## Selenoprotein T (SELENOT) in Sus scrofa

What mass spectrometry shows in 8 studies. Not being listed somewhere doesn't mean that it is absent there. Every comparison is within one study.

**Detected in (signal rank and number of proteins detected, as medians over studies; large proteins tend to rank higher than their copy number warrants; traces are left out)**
  proximal colon: rank 930 of 3500 (1 study)
  duodenum: rank 990 of 3500 (1 study)
  distal colon: rank 1600 of 3200 (1 study)
  pancreatic ductal organoids: rank 2600 of 8300 (1 study)
  lung: rank 2500 of 6100 (1 study)
  stomach pylorus: rank 1800 of 3000 (1 study)
  pituitary gland: rank 2900 of 6400 (1 study)
  pancreas: rank 3400 of 6500 (2 studies, 3100 to 3600)
  longissimus dorsi muscle: rank 3000 of 5100 (1 study)
  liver: rank 3400 of 5600 (1 study)

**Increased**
  6 months vs 0 months old, large-body Lijiang pigs [longissimus dorsi muscle of large-body Lijiang pigs]: 3× (n=3)
  6 months vs 0 months old, small-body Lijiang pigs [longissimus dorsi muscle of small-body Lijiang pigs]: 3.4× (n=3)